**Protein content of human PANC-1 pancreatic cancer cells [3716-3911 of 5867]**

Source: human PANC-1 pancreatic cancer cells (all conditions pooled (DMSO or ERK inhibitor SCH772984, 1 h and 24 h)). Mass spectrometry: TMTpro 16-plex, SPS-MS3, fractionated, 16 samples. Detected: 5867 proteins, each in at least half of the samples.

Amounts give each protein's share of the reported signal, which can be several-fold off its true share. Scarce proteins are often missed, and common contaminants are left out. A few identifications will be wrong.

UTP3 (Something about silencing protein 10): 22 ppm; NTMT1 (N-terminal Xaa-Pro-Lys N-methyltransferase 1): 22 ppm; PIP5K1A (Phosphatidylinositol 4-phosphate 5-kinase type-1 alpha): 22 ppm; SOS1 (Son of sevenless homolog 1): 22 ppm; GGA1 (ADP-ribosylation factor-binding protein GGA1): 22 ppm; CAV2 (Caveolin-2): 22 ppm; MPHOSPH8 (M-phase phosphoprotein 8): 22 ppm; LRRC8C (Volume-regulated anion channel subunit LRRC8C): 22 ppm; ANKRD52 (Serine/threonine-protein phosphatase 6 regulatory ankyrin repeat subunit C): 22 ppm; AP2S1 (AP-2 complex subunit sigma): 22 ppm; POMGNT1 (Protein O-linked-mannose beta-1,2-N-acetylglucosaminyltransferase 1): 22 ppm; COMMD6 (COMM domain-containing protein 6): 22 ppm; IFT122 (Intraflagellar transport protein 122 homolog): 22 ppm; NFXL1 (NF-X1-type zinc finger protein NFXL1): 22 ppm; MGST3 (Glutathione S-transferase 3, mitochondrial): 21 ppm; POLD2 (DNA polymerase delta subunit 2): 21 ppm; TOR1A (Torsin-1A): 21 ppm; CDC123 (Translation initiation factor eIF2 assembly protein): 21 ppm; AKAP10 (A-kinase anchor protein 10, mitochondrial): 21 ppm; RAD18 (E3 ubiquitin-protein ligase RAD18): 21 ppm; RDH13 (Retinol dehydrogenase 13): 21 ppm; RFWD3 (E3 ubiquitin-protein ligase RFWD3): 21 ppm; CD320 (CD320 antigen): 21 ppm.
NEU1 (Sialidase-1): 21 ppm; AKAP11 (A-kinase anchor protein 11): 21 ppm; URGCP (Up-regulator of cell proliferation): 21 ppm; LLPH (Protein LLP homolog): 21 ppm; SPCS1 (Signal peptidase complex subunit 1): 21 ppm; EPHB2 (Ephrin type-B receptor 2): 21 ppm; NUSAP1 (Nucleolar and spindle-associated protein 1): 21 ppm; ATP6V0C (V-type proton ATPase 16 kDa proteolipid subunit c): 21 ppm; RAP1A (Ras-related protein Rap-1A): 21 ppm; MRPL32 (Large ribosomal subunit protein bL32m): 21 ppm; HDGFL3 (Hepatoma-derived growth factor-related protein 3): 21 ppm; MRPL23 (Large ribosomal subunit protein uL23m): 21 ppm; EIF2AK4 (eIF-2-alpha kinase GCN2): 21 ppm; CBFB (Core-binding factor subunit beta): 21 ppm; BRD8 (Bromodomain-containing protein 8): 21 ppm; NHSL1 (NHS-like protein 1): 21 ppm; SPNS1 (Protein spinster homolog 1): 21 ppm; SELENOO (Protein adenylyltransferase SelO, mitochondrial): 21 ppm; MAPKAPK2 (MAP kinase-activated protein kinase 2): 21 ppm; THNSL1 (Threonine synthase-like 1): 21 ppm; ACBD6 (Acyl-CoA-binding domain-containing protein 6): 21 ppm; PLEKHA7 (Pleckstrin homology domain-containing family A member 7): 21 ppm; CSNK1D (Casein kinase I isoform delta): 21 ppm.
MGA (MAX gene-associated protein): 21 ppm; ATP5ME (ATP synthase F(0) complex subunit e, mitochondrial): 21 ppm; ATXN7L3B (Ataxin-7-like protein 3B): 21 ppm; TIMMDC1 (Complex I assembly factor TIMMDC1, mitochondrial): 21 ppm; VEZF1 (Vascular endothelial zinc finger 1): 21 ppm; SCAMP2 (Secretory carrier-associated membrane protein 2): 21 ppm; FUNDC2 (FUN14 domain-containing protein 2): 21 ppm; FYCO1 (FYVE and coiled-coil domain-containing protein 1): 21 ppm; GAMT (Guanidinoacetate N-methyltransferase): 21 ppm; MCM3AP (Germinal-center associated nuclear protein): 21 ppm; LRRC57 (Leucine-rich repeat-containing protein 57): 21 ppm; SNX17 (Sorting nexin-17): 21 ppm; GPAT3 (Glycerol-3-phosphate acyltransferase 3): 21 ppm; TSPYL5 (Testis-specific Y-encoded-like protein 5): 21 ppm; NUP43 (Nucleoporin Nup43): 21 ppm; MLST8 (Target of rapamycin complex subunit LST8): 21 ppm; UEVLD (Ubiquitin-conjugating enzyme E2 variant 3): 21 ppm; CEP112 (Centrosomal protein of 112 kDa): 21 ppm; PTCD2 (Pentatricopeptide repeat-containing protein 2, mitochondrial): 21 ppm; ARL6 (ADP-ribosylation factor-like protein 6): 21 ppm; SAP30BP (SAP30-binding protein): 21 ppm; MRPS26 (Small ribosomal subunit protein mS26): 21 ppm; TBC1D20 (TBC1 domain family member 20): 21 ppm.
HAPLN3 (Hyaluronan and proteoglycan link protein 3): 21 ppm; PDLIM4 (PDZ and LIM domain protein 4): 20 ppm; ATP5MF (ATP synthase F(0) complex subunit f, mitochondrial): 20 ppm; AVEN (Cell death regulator Aven): 20 ppm; NGDN (Neuroguidin): 20 ppm; SMTN (Smoothelin): 20 ppm; BRSK2/BRSK1 (Serine/threonine-protein kinase BRSK2): 20 ppm; HOMER3 (Homer protein homolog 3): 20 ppm; MICU2 (Calcium uptake protein 2, mitochondrial): 20 ppm; EMC7 (Endoplasmic reticulum membrane protein complex subunit 7): 20 ppm; ALG13 (UDP-N-acetylglucosamine transferase subunit ALG13): 20 ppm; COMMD1 (COMM domain-containing protein 1): 20 ppm; CDK16 (Cyclin-dependent kinase 16): 20 ppm; RAB24 (Ras-related protein Rab-24): 20 ppm; PCCA (Propionyl-CoA carboxylase alpha chain, mitochondrial): 20 ppm; NDUFAF1 (Complex I intermediate-associated protein 30, mitochondrial): 20 ppm; WIZ (Protein Wiz): 20 ppm; ABI2 (Abl interactor 2): 20 ppm; XRCC4 (DNA repair protein XRCC4): 20 ppm; LAMTOR2 (Ragulator complex protein LAMTOR2): 20 ppm; MAP4K4 (Mitogen-activated protein kinase kinase kinase kinase 4): 20 ppm; TMEM222 (Transmembrane protein 222): 20 ppm; CD70 (CD70 antigen): 20 ppm.
USP19 (Ubiquitin carboxyl-terminal hydrolase 19): 20 ppm; GPSM1 (G-protein-signaling modulator 1): 20 ppm; TUFT1 (Tuftelin): 20 ppm; FBXW11 (F-box/WD repeat-containing protein 11): 20 ppm; CNPY4 (Protein canopy homolog 4): 20 ppm; PNISR (Arginine/serine-rich protein PNISR): 20 ppm; BRCC3 (Lys-63-specific deubiquitinase BRCC36): 20 ppm; GALNS (N-acetylgalactosamine-6-sulfatase): 20 ppm; LRRC8A (Volume-regulated anion channel subunit LRRC8A): 20 ppm; PLBD1 (Phospholipase B-like 1): 20 ppm; APTX (Aprataxin): 20 ppm; OFD1 (Centriole and centriolar satellite protein OFD1): 20 ppm; CNOT8 (CCR4-NOT transcription complex subunit 8): 20 ppm; WDR45B (WD repeat domain phosphoinositide-interacting protein 3): 20 ppm; CCDC137 (Coiled-coil domain-containing protein 137): 20 ppm; CDK5RAP2 (CDK5 regulatory subunit-associated protein 2): 20 ppm; RMDN3 (Regulator of microtubule dynamics protein 3): 20 ppm; HACD2 (Very-long-chain (3R)-3-hydroxyacyl-CoA dehydratase 2): 20 ppm; MTMR2 (Phosphatidylinositol-3,5-bisphosphate 3-phosphatase MTMR2): 20 ppm; TARS2 (Threonine--tRNA ligase, mitochondrial): 20 ppm; GMPPB (Mannose-1-phosphate guanylyltransferase catalytic subunit beta): 20 ppm; MACO1 (Macoilin): 20 ppm; C2orf69 (Mitochondrial protein C2orf69): 20 ppm.
GGCX (Vitamin K-dependent gamma-carboxylase): 20 ppm; CHAF1B (Chromatin assembly factor 1 subunit B): 20 ppm; HPS5 (BLOC-2 complex member HPS5): 20 ppm; INTS8 (Integrator complex subunit 8): 20 ppm; MYPN (Myopalladin): 20 ppm; NDC1 (Nucleoporin NDC1): 20 ppm; NT5DC3 (5'-nucleotidase domain-containing protein 3): 20 ppm; ME3 (NADP-dependent malic enzyme, mitochondrial): 20 ppm; RETREG2 (Reticulophagy regulator 2): 20 ppm; TNFRSF10D (Tumor necrosis factor receptor superfamily member 10D): 20 ppm; GINS3 (DNA replication complex GINS protein PSF3): 20 ppm; GPS2 (G protein pathway suppressor 2): 20 ppm; RRAGA/RRAGB (Ras-related GTP-binding protein A): 20 ppm; PIK3C3 (Phosphatidylinositol 3-kinase catalytic subunit type 3): 20 ppm; UNC119B (Protein unc-119 homolog B): 20 ppm; POLG (DNA polymerase subunit gamma-1): 20 ppm; ABT1 (Activator of basal transcription 1): 20 ppm; ACAD8 (Isobutyryl-CoA dehydrogenase, mitochondrial): 20 ppm; KIRREL1 (Kin of IRRE-like protein 1): 20 ppm; ZDHHC5 (Palmitoyltransferase ZDHHC5): 20 ppm; SCFD2 (Sec1 family domain-containing protein 2): 19 ppm; FAM120C (Constitutive coactivator of PPAR-gamma-like protein 2): 19 ppm; DNAJC15 (DnaJ homolog subfamily C member 15): 19 ppm.
FARS2 (Phenylalanine--tRNA ligase, mitochondrial): 19 ppm; PHACTR4 (Phosphatase and actin regulator 4): 19 ppm; TCEAL4 (Transcription elongation factor A protein-like 4): 19 ppm; ARHGAP32 (Rho GTPase-activating protein 32): 19 ppm; TMEM87B (Transmembrane protein 87B): 19 ppm; CDCA8 (Borealin): 19 ppm; ELOA (Elongin-A): 19 ppm; WDR83 (WD repeat domain-containing protein 83): 19 ppm; CTSZ (Cathepsin Z): 19 ppm; HMGN3 (High mobility group nucleosome-binding domain-containing protein 3): 19 ppm; CRABP1 (Cellular retinoic acid-binding protein 1): 19 ppm; UBE2J2 (Ubiquitin-conjugating enzyme E2 J2): 19 ppm; DAGLB (Diacylglycerol lipase-beta): 19 ppm; ADH1C/ADH1B/ADH1A (Alcohol dehydrogenase 1C): 19 ppm; SIRT5 (NAD-dependent protein deacylase sirtuin-5, mitochondrial): 19 ppm; RCC1L (RCC1-like G exchanging factor-like protein): 19 ppm; COMMD4 (COMM domain-containing protein 4): 19 ppm; EPDR1 (Mammalian ependymin-related protein 1): 19 ppm; TOM1 (Target of Myb1 membrane trafficking protein): 19 ppm; ASCC1 (Activating signal cointegrator 1 complex subunit 1): 19 ppm; CTNNAL1 (Alpha-catulin): 19 ppm; NSL1 (Kinetochore-associated protein NSL1 homolog): 19 ppm; TMEM11 (Transmembrane protein 11, mitochondrial): 19 ppm.
PAAF1 (Proteasomal ATPase-associated factor 1): 19 ppm; SPAST (Spastin): 19 ppm; HABP4 (Intracellular hyaluronan-binding protein 4): 19 ppm; CPNE8 (Copine-8): 19 ppm; IGF1R (Insulin-like growth factor 1 receptor): 19 ppm; NUDT1 (Oxidized purine nucleoside triphosphate hydrolase): 19 ppm; DHX33 (ATP-dependent RNA helicase DHX33): 19 ppm; MAP1A (Microtubule-associated protein 1A): 19 ppm; ZDHHC13 (Palmitoyltransferase ZDHHC13): 19 ppm; FOSL1 (Fos-related antigen 1): 19 ppm; GPRIN1 (G protein-regulated inducer of neurite outgrowth 1): 19 ppm; MAK16 (Protein MAK16 homolog): 19 ppm; MBD3 (Methyl-CpG-binding domain protein 3): 19 ppm; PNPO (Pyridoxine-5'-phosphate oxidase): 19 ppm; ZFP91 (E3 ubiquitin-protein ligase ZFP91): 19 ppm; LLGL1 (Lethal(2) giant larvae protein homolog 1): 19 ppm; H1-3 (Histone H1.3): 19 ppm; MED20 (Mediator of RNA polymerase II transcription subunit 20): 19 ppm; SDHAF2 (Succinate dehydrogenase assembly factor 2, mitochondrial): 19 ppm; WASHC3 (WASH complex subunit 3): 19 ppm; DDR1 (Epithelial discoidin domain-containing receptor 1): 19 ppm; TJAP1 (Tight junction-associated protein 1): 19 ppm; SPG7 (Mitochondrial inner membrane m-AAA protease component paraplegin): 19 ppm.
STK3 (Serine/threonine-protein kinase 3): 19 ppm; ZMYM2 (Zinc finger MYM-type protein 2): 19 ppm; EPN2 (Epsin-2): 19 ppm; SMIM12 (Small integral membrane protein 12): 19 ppm; ANKRD44 (Serine/threonine-protein phosphatase 6 regulatory ankyrin repeat subunit B): 19 ppm; TAF4 (Transcription initiation factor TFIID subunit 4): 19 ppm; RIMOC1 (RAB7A-interacting MON1-CCZ1 complex subunit 1): 19 ppm; SMARCAD1 (SWI/SNF-related matrix-associated actin-dependent regulator of chromatin subfamily A containing DEAD/H box 1): 19 ppm; ORC2 (Origin recognition complex subunit 2): 19 ppm; UBE2A (Ubiquitin-conjugating enzyme E2 A): 19 ppm; NOPCHAP1 (NOP protein chaperone 1): 19 ppm; SEZ6L2 (Seizure 6-like protein 2): 19 ppm.